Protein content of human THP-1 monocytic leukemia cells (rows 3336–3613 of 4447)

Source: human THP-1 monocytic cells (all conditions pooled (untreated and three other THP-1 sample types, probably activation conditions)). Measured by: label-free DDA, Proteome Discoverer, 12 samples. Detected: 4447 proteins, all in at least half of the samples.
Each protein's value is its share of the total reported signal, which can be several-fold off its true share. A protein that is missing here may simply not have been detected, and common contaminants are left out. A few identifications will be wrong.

* INPP1 (Inositol polyphosphate 1-phosphatase) | 8.4 ppm
* MED18 (Mediator of RNA polymerase II transcription subunit 18) | 8.4 ppm
* NT5DC2 (5'-nucleotidase domain-containing protein 2) | 8.4 ppm
* DCAF1 (DDB1- and CUL4-associated factor 1) | 8.4 ppm
* CYB561A3 (Lysosomal membrane ascorbate-dependent ferrireductase CYB561A3) | 8.4 ppm
* TIMM9 (Mitochondrial import inner membrane translocase subunit Tim9) | 8.4 ppm
* RILPL2 (RILP-like protein 2) | 8.4 ppm
* CRYZL1 (Quinone oxidoreductase-like protein 1) | 8.4 ppm
* JPT1 (Jupiter microtubule associated homolog 1) | 8.4 ppm
* GOLGA7 (Golgin subfamily A member 7) | 8.4 ppm
* CDC27 (Cell division cycle protein 27 homolog) | 8.4 ppm
* ZEB2 (Zinc finger E-box-binding homeobox 2) | 8.3 ppm
* AGO1 (Protein argonaute-1) | 8.3 ppm
* SKIC2 (Superkiller complex protein 2) | 8.3 ppm
* MFN2 (Mitofusin-2) | 8.3 ppm
* EXOSC9 (Exosome complex component RRP45) | 8.3 ppm
* PELO (Protein pelota homolog) | 8.3 ppm
* DPF2 (Zinc finger protein ubi-d4) | 8.3 ppm
* P2RX4 (P2X purinoceptor 4) | 8.3 ppm
* PAG1 (Phosphoprotein associated with glycosphingolipid-enriched microdomains 1) | 8.3 ppm
* INTS15 (Integrator complex subunit 15) | 8.3 ppm
* LSM14A (Protein LSM14 homolog A) | 8.3 ppm
* RPP25 (Ribonuclease P protein subunit p25) | 8.3 ppm
* S100A8 (Protein S100-A8) | 8.3 ppm
* PFKFB3 (6-phosphofructo-2-kinase/fructose-2,6-bisphosphatase 3) | 8.2 ppm
* FXR1 (RNA-binding protein FXR1) | 8.2 ppm
* PRKCA (Protein kinase C alpha type) | 8.2 ppm
* SLK (STE20-like serine/threonine-protein kinase) | 8.2 ppm
* TTC27 (Tetratricopeptide repeat protein 27) | 8.2 ppm
* CWC15 (Spliceosome-associated protein CWC15 homolog) | 8.1 ppm
* SLC44A1 (Choline transporter-like protein 1) | 8.1 ppm
* NDUFA3 (NADH dehydrogenase [ubiquinone] 1 alpha subcomplex subunit 3) | 8.1 ppm
* EED (Polycomb protein EED) | 8.1 ppm
* PLEKHF2 (Pleckstrin homology domain-containing family F member 2) | 8.1 ppm
* UBAC2 (Ubiquitin-associated domain-containing protein 2) | 8.1 ppm
* TFCP2 (Alpha-globin transcription factor CP2) | 8 ppm
* PPP1R9B (Neurabin-2) | 8 ppm
* SEPSECS (O-phosphoseryl-tRNA(Sec) selenium transferase) | 8 ppm
* MRPS11 (Small ribosomal subunit protein uS11m) | 8 ppm
* USE1 (Vesicle transport protein USE1) | 8 ppm
* MT-ND1 (NADH-ubiquinone oxidoreductase chain 1) | 8 ppm
* ZNRD2 (Protein ZNRD2) | 8 ppm
* COG5 (Conserved oligomeric Golgi complex subunit 5) | 8 ppm
* HARS2 (Histidine--tRNA ligase, mitochondrial) | 7.9 ppm
* CBR3 (Carbonyl reductase [NADPH] 3) | 7.9 ppm
* STAU1 (Double-stranded RNA-binding protein Staufen homolog 1) | 7.9 ppm
* STX8 (Syntaxin-8) | 7.9 ppm
* FBXL12 (F-box/LRR-repeat protein 12) | 7.9 ppm
* TLR2 (Toll-like receptor 2) | 7.9 ppm
* MAN1B1 (Endoplasmic reticulum mannosyl-oligosaccharide 1,2-alpha-mannosidase) | 7.9 ppm
* BMP2K (BMP-2-inducible protein kinase) | 7.9 ppm
* IMP4 (U3 small nucleolar ribonucleoprotein protein IMP4) | 7.9 ppm
* TPMT (Thiopurine S-methyltransferase) | 7.9 ppm
* MZT2B (Mitotic-spindle organizing protein 2B) | 7.8 ppm
* CD38 (ADP-ribosyl cyclase/cyclic ADP-ribose hydrolase 1) | 7.8 ppm
* TBC1D23 (TBC1 domain family member 23) | 7.8 ppm
* FYTTD1 (UAP56-interacting factor) | 7.8 ppm
* THG1L (Probable tRNA(His) guanylyltransferase) | 7.8 ppm
* SLC16A1 (Monocarboxylate transporter 1) | 7.8 ppm
* ZC3H11A (Zinc finger CCCH domain-containing protein 11A) | 7.8 ppm
* ATXN7L3B (Ataxin-7-like protein 3B) | 7.8 ppm
* MED23 (Mediator of RNA polymerase II transcription subunit 23) | 7.8 ppm
* STX16 (Syntaxin-16) | 7.7 ppm
* BLOC1S3 (Biogenesis of lysosome-related organelles complex 1 subunit 3) | 7.7 ppm
* RANBP2 (E3 SUMO-protein ligase RanBP2) | 7.7 ppm
* DDX47 (Probable ATP-dependent RNA helicase DDX47) | 7.7 ppm
* EPB41L1 (Band 4.1-like protein 1) | 7.7 ppm
* BASP1 (Brain acid soluble protein 1) | 7.7 ppm
* TMX4 (Thioredoxin-related transmembrane protein 4) | 7.7 ppm
* ZNF346 (Zinc finger protein 346) | 7.6 ppm
* INTS8 (Integrator complex subunit 8) | 7.6 ppm
* ZRANB2 (Zinc finger Ran-binding domain-containing protein 2) | 7.6 ppm
* VAMP2 (Vesicle-associated membrane protein 2) | 7.6 ppm
* OSBPL5 (Oxysterol-binding protein-related protein 5) | 7.6 ppm
* FAR1 (Fatty acyl-CoA reductase 1) | 7.6 ppm
* KBTBD11 (Kelch repeat and BTB domain-containing protein 11) | 7.6 ppm
* CCZ1B (Vacuolar fusion protein CCZ1 homolog B) | 7.6 ppm
* BAG3 (BAG family molecular chaperone regulator 3) | 7.6 ppm
* TRADD (Tumor necrosis factor receptor type 1-associated DEATH domain protein) | 7.5 ppm
* NQO2 (Ribosyldihydronicotinamide dehydrogenase [quinone]) | 7.5 ppm
* RASSF2 (Ras association domain-containing protein 2) | 7.5 ppm
* PITPNC1 (Cytoplasmic phosphatidylinositol transfer protein 1) | 7.5 ppm
* SNX4 (Sorting nexin-4) | 7.5 ppm
* CASP4 (Caspase-4) | 7.5 ppm
* TMEM201 (Transmembrane protein 201) | 7.5 ppm
* DAB2 (Disabled homolog 2) | 7.5 ppm
* ICAM3 (Intercellular adhesion molecule 3) | 7.5 ppm
* CNOT2 (CCR4-NOT transcription complex subunit 2) | 7.5 ppm
* RPS6KA4 (Ribosomal protein S6 kinase alpha-4) | 7.5 ppm
* RICTOR (Rapamycin-insensitive companion of mTOR) | 7.5 ppm
* COMMD7 (COMM domain-containing protein 7) | 7.4 ppm
* LRWD1 (Leucine-rich repeat and WD repeat-containing protein 1) | 7.4 ppm
* DCTN6 (Dynactin subunit 6) | 7.4 ppm
* TOE1 (Target of EGR1 protein 1) | 7.4 ppm
* MACROH2A2 (Core histone macro-H2A.2) | 7.4 ppm
* OVCA2 (Esterase OVCA2) | 7.4 ppm
* PCBD2 (Pterin-4-alpha-carbinolamine dehydratase 2) | 7.4 ppm
* WDR44 (WD repeat-containing protein 44) | 7.4 ppm
* IFT27 (Intraflagellar transport protein 27 homolog) | 7.4 ppm
* IFI44L (Interferon-induced protein 44-like) | 7.4 ppm
* BRAT1 (Integrator complex assembly factor BRAT1) | 7.3 ppm
* VAV2 (Guanine nucleotide exchange factor VAV2) | 7.3 ppm
* LYZ (Lysozyme C) | 7.3 ppm
* MYD88 (Myeloid differentiation primary response protein MyD88) | 7.3 ppm
* TUSC2 (Tumor suppressor candidate 2) | 7.3 ppm
* RNF170 (E3 ubiquitin-protein ligase RNF170) | 7.3 ppm
* PEX19 (Peroxisomal biogenesis factor 19) | 7.3 ppm
* INPP4A (Inositol polyphosphate-4-phosphatase type I A) | 7.3 ppm
* RANBP9 (Ran-binding protein 9) | 7.3 ppm
* DHODH (Dihydroorotate dehydrogenase (quinone), mitochondrial) | 7.3 ppm
* KDM4A (Lysine-specific demethylase 4A) | 7.3 ppm
* MAP3K4 (Mitogen-activated protein kinase kinase kinase 4) | 7.2 ppm
* RBM5 (RNA-binding protein 5) | 7.2 ppm
* MIOS (GATOR2 complex protein MIOS) | 7.2 ppm
* YPEL5 (Protein yippee-like 5) | 7.2 ppm
* THEM6 (Protein THEM6) | 7.2 ppm
* USP25 (Ubiquitin carboxyl-terminal hydrolase 25) | 7.2 ppm
* HSPA1L (Heat shock 70 kDa protein 1-like) | 7.1 ppm
* DIP2B (Disco-interacting protein 2 homolog B) | 7.1 ppm
* ITCH (E3 ubiquitin-protein ligase Itchy homolog) | 7.1 ppm
* MFF (Mitochondrial fission factor) | 7.1 ppm
* HLA-H (Putative HLA class I histocompatibility antigen, alpha chain H) | 7.1 ppm
* IFNGR1 (Interferon gamma receptor 1) | 7.1 ppm
* TOMM6 (Mitochondrial import receptor subunit TOM6 homolog) | 7.1 ppm
* FDXR (NADPH:adrenodoxin oxidoreductase, mitochondrial) | 7.1 ppm
* STAMBP (STAM-binding protein) | 7.1 ppm
* MLYCD (Malonyl-CoA decarboxylase, mitochondrial) | 7.1 ppm
* BDH2 (Dehydrogenase/reductase SDR family member 6) | 7.1 ppm
* ACAD10 (Acyl-CoA dehydrogenase family member 10) | 7.1 ppm
* CNOT6L (CCR4-NOT transcription complex subunit 6-like) | 7.1 ppm
* CCNY (Cyclin-Y) | 7 ppm
* UBE2C (Ubiquitin-conjugating enzyme E2 C) | 7 ppm
* ZNRF2 (E3 ubiquitin-protein ligase ZNRF2) | 7 ppm
* METTL13 (eEF1A lysine and N-terminal methyltransferase) | 7 ppm
* ASF1A (Histone chaperone ASF1A) | 7 ppm
* MAU2 (MAU2 chromatid cohesion factor homolog) | 7 ppm
* PRAG1 (Inactive tyrosine-protein kinase PRAG1) | 7 ppm
* UBE2T (Ubiquitin-conjugating enzyme E2 T) | 7 ppm
* MT-ND4 (NADH-ubiquinone oxidoreductase chain 4) | 6.9 ppm
* FIBP (Acidic fibroblast growth factor intracellular-binding protein) | 6.9 ppm
* MFSD1 (Lysosomal dipeptide transporter MFSD1) | 6.9 ppm
* FANCI (Fanconi anemia group I protein) | 6.9 ppm
* PIN4 (Peptidyl-prolyl cis-trans isomerase NIMA-interacting 4) | 6.9 ppm
* UTP11 (Probable U3 small nucleolar RNA-associated protein 11) | 6.9 ppm
* MRPS30 (Large ribosomal subunit protein mL65) | 6.9 ppm
* ASF1B (Histone chaperone ASF1B) | 6.9 ppm
* TRAPPC2L (Trafficking protein particle complex subunit 2-like protein) | 6.9 ppm
* ITPR1 (Inositol 1,4,5-trisphosphate-gated calcium channel ITPR1) | 6.9 ppm
* NOL9 (Polynucleotide 5'-hydroxyl-kinase NOL9) | 6.9 ppm
* TMEM97 (Sigma intracellular receptor 2) | 6.9 ppm
* HDAC5 (Histone deacetylase 5) | 6.9 ppm
* PCIF1 (mRNA (2'-O-methyladenosine-N(6)-)-methyltransferase) | 6.9 ppm
* UPF3B (Regulator of nonsense transcripts 3B) | 6.9 ppm
* BPNT2 (Golgi-resident adenosine 3',5'-bisphosphate 3'-phosphatase) | 6.9 ppm
* ASCC2 (Activating signal cointegrator 1 complex subunit 2) | 6.9 ppm
* USP9X (Ubiquitin carboxyl-terminal hydrolase 9X) | 6.8 ppm
* EOGT (EGF domain-specific O-linked N-acetylglucosamine transferase) | 6.8 ppm
* AP1S3 (AP-1 complex subunit sigma-3) | 6.8 ppm
* MBD3 (Methyl-CpG-binding domain protein 3) | 6.8 ppm
* ITSN2 (Intersectin-2) | 6.8 ppm
* POLR2L (DNA-directed RNA polymerases I, II, and III subunit RPABC5) | 6.8 ppm
* RBM34 (RNA-binding protein 34) | 6.8 ppm
* DNAJB12 (DnaJ homolog subfamily B member 12) | 6.8 ppm
* CHEK2 (Serine/threonine-protein kinase Chk2) | 6.8 ppm
* TBCC (Tubulin-specific chaperone C) | 6.7 ppm
* SBNO1 (Protein strawberry notch homolog 1) | 6.7 ppm
* KIF4A (Chromosome-associated kinesin KIF4A) | 6.7 ppm
* KGD4 (Alpha-ketoglutarate dehydrogenase component 4) | 6.7 ppm
* GNE (Bifunctional UDP-N-acetylglucosamine 2-epimerase/N-acetylmannosamine kinase) | 6.7 ppm
* USP18 (Ubl carboxyl-terminal hydrolase 18) | 6.7 ppm
* KAT7 (Histone acetyltransferase KAT7) | 6.6 ppm
* AARSD1 (Alanyl-tRNA editing protein Aarsd1) | 6.6 ppm
* MRPS12 (Small ribosomal subunit protein uS12m) | 6.6 ppm
* ZNF622 (Cytoplasmic 60S subunit biogenesis factor ZNF622) | 6.6 ppm
* BCKDHB (2-oxoisovalerate dehydrogenase subunit beta, mitochondrial) | 6.6 ppm
* IPO11 (Importin-11) | 6.6 ppm
* UVRAG (UV radiation resistance-associated gene protein) | 6.6 ppm
* CD36 (Platelet glycoprotein 4) | 6.6 ppm
* MTRES1 (Mitochondrial transcription rescue factor 1) | 6.6 ppm
* NDUFB1 (NADH dehydrogenase [ubiquinone] 1 beta subcomplex subunit 1) | 6.6 ppm
* RNF114 (E3 ubiquitin-protein ligase RNF114) | 6.6 ppm
* PPP4R1 (Serine/threonine-protein phosphatase 4 regulatory subunit 1) | 6.6 ppm
* ITGB7 (Integrin beta-7) | 6.5 ppm
* CYLD (Ubiquitin carboxyl-terminal hydrolase CYLD) | 6.5 ppm
* NDUFAF2 (NADH dehydrogenase [ubiquinone] 1 alpha subcomplex assembly factor 2) | 6.5 ppm
* TOX4 (TOX high mobility group box family member 4) | 6.5 ppm
* NUP35 (Nucleoporin NUP35) | 6.5 ppm
* SDR39U1 (Epimerase family protein SDR39U1) | 6.5 ppm
* AK4 (Adenylate kinase 4, mitochondrial) | 6.5 ppm
* EXOC8 (Exocyst complex component 8) | 6.5 ppm
* LIG1 (DNA ligase 1) | 6.5 ppm
* MECP2 (Methyl-CpG-binding protein 2) | 6.5 ppm
* TCOF1 (Treacle protein) | 6.4 ppm
* KPNA1 (Importin subunit alpha-5) | 6.4 ppm
* FBP2 (Fructose-1,6-bisphosphatase isozyme 2) | 6.4 ppm
* UBE2H (Ubiquitin-conjugating enzyme E2 H) | 6.4 ppm
* NDUFA7 (NADH dehydrogenase [ubiquinone] 1 alpha subcomplex subunit 7) | 6.4 ppm
* TRIP12 (E3 ubiquitin-protein ligase TRIP12) | 6.4 ppm
* SOWAHD (Ankyrin repeat domain-containing protein SOWAHD) | 6.4 ppm
* GATC (Glutamyl-tRNA(Gln) amidotransferase subunit C, mitochondrial) | 6.4 ppm
* TMEM65 (Transmembrane protein 65) | 6.4 ppm
* ARL2BP (ADP-ribosylation factor-like protein 2-binding protein) | 6.4 ppm
* NOB1 (RNA-binding protein NOB1) | 6.4 ppm
* TPR (Nucleoprotein TPR) | 6.3 ppm
* RRP7A (Ribosomal RNA-processing protein 7 homolog A) | 6.3 ppm
* PCCB (Propionyl-CoA carboxylase beta chain, mitochondrial) | 6.3 ppm
* IFI44 (Interferon-induced protein 44) | 6.3 ppm
* PI4KA (Phosphatidylinositol 4-kinase alpha) | 6.3 ppm
* RAB3D (Ras-related protein Rab-3D) | 6.3 ppm
* OARD1 (ADP-ribose glycohydrolase OARD1) | 6.3 ppm
* CYTH2 (Cytohesin-2) | 6.3 ppm
* AZU1 (Azurocidin) | 6.3 ppm
* MTHFR (Methylenetetrahydrofolate reductase (NADPH)) | 6.3 ppm
* ARFIP1 (Arfaptin-1) | 6.3 ppm
* SUPT6H (Transcription elongation factor SPT6) | 6.3 ppm
* FES (Tyrosine-protein kinase Fes/Fps) | 6.3 ppm
* CYB5R2 (NADH-cytochrome b5 reductase 2) | 6.3 ppm
* QPCTL (Glutaminyl-peptide cyclotransferase-like protein) | 6.2 ppm
* SPRYD4 (SPRY domain-containing protein 4) | 6.2 ppm
* PPP1CC (Serine/threonine-protein phosphatase PP1-gamma catalytic subunit) | 6.2 ppm
* PIP4K2C (Phosphatidylinositol 5-phosphate 4-kinase type-2 gamma) | 6.2 ppm
* CNOT3 (CCR4-NOT transcription complex subunit 3) | 6.2 ppm
* UBXN4 (UBX domain-containing protein 4) | 6.1 ppm
* POLR2M (DNA-directed RNA polymerase II subunit GRINL1A, isoforms 4/5) | 6.1 ppm
* LTV1 (Protein LTV1 homolog) | 6.1 ppm
* BCAT1 (Branched-chain-amino-acid aminotransferase, cytosolic) | 6.1 ppm
* TIMM29 (Mitochondrial import inner membrane translocase subunit Tim29) | 6.1 ppm
* ADAP1 (Arf-GAP with dual PH domain-containing protein 1) | 6.1 ppm
* LRCH3 (DISP complex protein LRCH3) | 6.1 ppm
* RBM47 (RNA-binding protein 47) | 6.1 ppm
* CYRIA (CYFIP-related Rac1 interactor A) | 6.1 ppm
* RXRB (Retinoic acid receptor RXR-beta) | 6.1 ppm
* INTS14 (Integrator complex subunit 14) | 6 ppm
* LCMT1 (Leucine carboxyl methyltransferase 1) | 6 ppm
* TMEM177 (Transmembrane protein 177) | 6 ppm
* BIN1 (Myc box-dependent-interacting protein 1) | 6 ppm
* SAP30BP (SAP30-binding protein) | 6 ppm
* ARFGEF1 (Brefeldin A-inhibited guanine nucleotide-exchange protein 1) | 6 ppm
* IL16 (Pro-interleukin-16) | 6 ppm
* TRAPPC13 (Trafficking protein particle complex subunit 13) | 6 ppm
* SNUPN (Snurportin-1) | 6 ppm
* TFEB (Transcription factor EB) | 6 ppm
* NKIRAS2 (NF-kappa-B inhibitor-interacting Ras-like protein 2) | 6 ppm
* GALNS (N-acetylgalactosamine-6-sulfatase) | 6 ppm
* PEX16 (Peroxisomal membrane protein PEX16) | 5.9 ppm
* SEMA4A (Semaphorin-4A) | 5.9 ppm
* HSD17B8 ((3R)-3-hydroxyacyl-CoA dehydrogenase) | 5.9 ppm
* SCAMP1 (Secretory carrier-associated membrane protein 1) | 5.9 ppm
* WARS2 (Tryptophan--tRNA ligase, mitochondrial) | 5.9 ppm
* MFAP1 (Microfibrillar-associated protein 1) | 5.9 ppm
* HSPA13 (Heat shock 70 kDa protein 13) | 5.9 ppm
* ELMOD2 (ELMO domain-containing protein 2) | 5.9 ppm
* CMSS1 (Protein CMSS1) | 5.9 ppm
* REEP6 (Receptor expression-enhancing protein 6) | 5.9 ppm
* SPPL2A (Signal peptide peptidase-like 2A) | 5.9 ppm
* NGDN (Neuroguidin) | 5.9 ppm
* GOLPH3L (Golgi phosphoprotein 3-like) | 5.9 ppm
* ALDH3B1 (Aldehyde dehydrogenase family 3 member B1) | 5.9 ppm
* PDP1 ([Pyruvate dehydrogenase [acetyl-transferring]]-phosphatase 1, mitochondrial) | 5.9 ppm
* PGM3 (Phosphoacetylglucosamine mutase) | 5.8 ppm
* MARK3 (MAP/microtubule affinity-regulating kinase 3) | 5.8 ppm
* SLX9 (Ribosome biogenesis protein SLX9 homolog) | 5.8 ppm
* SORBS3 (Vinexin) | 5.8 ppm
* PIK3CB (Phosphatidylinositol 4,5-bisphosphate 3-kinase catalytic subunit beta isoform) | 5.8 ppm
* BTN2A1 (Butyrophilin subfamily 2 member A1) | 5.8 ppm
* KIAA2013 (Uncharacterized protein KIAA2013) | 5.8 ppm
* RASA2 (Ras GTPase-activating protein 2) | 5.8 ppm
* RBMS1 (RNA-binding motif, single-stranded-interacting protein 1) | 5.8 ppm
* RRP15 (RRP15-like protein) | 5.7 ppm
* AKAP1 (A-kinase anchor protein 1, mitochondrial) | 5.7 ppm
* GET4 (Golgi to ER traffic protein 4 homolog) | 5.7 ppm
* XPO6 (Exportin-6) | 5.7 ppm
* NUP43 (Nucleoporin Nup43) | 5.7 ppm
* REXO2 (Oligoribonuclease, mitochondrial) | 5.7 ppm
* INTS7 (Integrator complex subunit 7) | 5.7 ppm
* TAF9 (Transcription initiation factor TFIID subunit 9) | 5.7 ppm
* TPX2 (Targeting protein for Xklp2) | 5.7 ppm
* SLFN11 (Schlafen family member 11) | 5.7 ppm